Mus musculus Mcemp1 – Mast cell-expressed membrane protein 1 [Q9D8U6]

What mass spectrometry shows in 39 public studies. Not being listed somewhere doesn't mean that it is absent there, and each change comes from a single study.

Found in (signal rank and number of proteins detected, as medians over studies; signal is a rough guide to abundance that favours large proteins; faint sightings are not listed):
- femur — rank 600 of 6200 (1 study)
- pelvis — rank 680 of 6100 (1 study)
- Hoxb8-derived neutrophils — rank 550 of 3900 (1 study)
- peritoneal macrophages — rank 740 of 6800 (1 study)
- blood myeloid cells — rank 740 of 6000 (1 study)
- forearm bone — rank 780 of 6400 (1 study)
- bone marrow neutrophils — rank 780 of 4000 (3 studies, 170 to 1100)
- liver-recruited macrophages — rank 840 of 4600 (1 study)
- synovial fluid — rank 610 of 2000 (1 study)
- peritoneal exudate cells — rank 960 of 4700 (1 study)
- calvaria — rank 1000 of 4600 (1 study)
- lung neutrophils — rank 990 of 4000 (2 studies, 980 to 1000)
- monocytic MDSCs — rank 830 of 1900 (1 study)
- peritoneal mast cells — rank 1300 of 4700 (1 study)
- bone marrow monocytes — rank 1400 of 4100 (1 study)
- lineage-negative bone marrow cells — rank 1400 of 4000 (1 study)
- bone marrow — rank 1500 of 4400 (4 studies, 1300 to 2700)
- spinal cord macrophages — rank 2300 of 8400 (1 study)
- bone marrow-derived dendritic cells (Mus musculus with Murine coronavirus) — rank 1300 of 2600 (1 study)
- bone marrow-derived dendritic cells — rank 1600 of 2900 (2 studies, 1300 to 1900)
- AML cells — rank 2600 of 5600 (1 study)
- alveolar macrophages — rank 2200 of 4000 (1 study)
- saliva — rank 1800 of 2700 (1 study)
- preosteoclasts — rank 3500 of 5600 (1 study)
- bone marrow inflammatory monocytes — rank 3900 of 6700 (1 study)
- lung — rank 4800 of 8500 (4 studies, 3200 to 5800)
- spleen — rank 5100 of 8600 (3 studies, 4800 to 6200)
- splenic red pulp macrophages — rank 4400 of 6400 (1 study)
- colon — rank 4900 of 7500 (1 study)
- BV-2 cells — rank 5100 of 8100 (1 study)

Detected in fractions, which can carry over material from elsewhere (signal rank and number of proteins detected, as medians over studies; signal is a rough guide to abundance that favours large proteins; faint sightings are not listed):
- bone marrow neutrophils, neutrophil extracellular traps — rank 760 of 4600 (1 study)
- bone marrow neutrophils, neutrophil extracellular traps (Mus musculus with SFTS virus) — rank 1100 of 4200 (1 study)
- bone marrow, membranes — rank 1600 of 8500 (1 study)

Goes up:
- day 4 neutrophils vs day 0 progenitors, control cells — neutrophils differentiated from mouse Hoxb8 cells for 4 days vs mouse Hoxb8 cell-derived progenitors, before differentiation — 100-fold (n=3)
- monocytic MDSC vs TAM — purified monocytic myeloid-derived suppressor cells differentiated ex vivo from bone marrow of C57BL/6 mice vs ex vivo differentiated bone marrow-derived myeloid cells of C57BL/6 mice cultured in B16F0-MCSF conditioned medium — 7.4-fold (n=3)
- Pkp2 conditional knockout vs control — right ventricle of mice — 1.8-fold (n=5)
- imiquimod with vehicle gel vs vehicle gel only — back skin of adult mice — quantified only in IMQ + vehicle (n=6)

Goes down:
- GATA-2 -77 enhancer mutant vs wild type — FACS-sorted blood progenitor cells from mice — 4.1-fold (n=3)
- zileuton vs vehicle gel, both with imiquimod — back skin of adult mice — quantified only in IMQ + vehicle (n=6)
- anti-IL-17RA antibody vs vehicle gel, both with imiquimod — back skin of adult mice — 3.7-fold (n=6)
- cold (5 °C) vs thermoneutral (30 °C), 3 weeks — subcutaneous white adipose tissue of male C57BL/6J mice — quantified only in sWAT thermoneutral (n=5)

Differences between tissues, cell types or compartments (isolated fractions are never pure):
- CD11b-high vs CD11b-low precursors, both from control mice — Mus musculus bone marrow monocytes — 2.3-fold higher (n=4)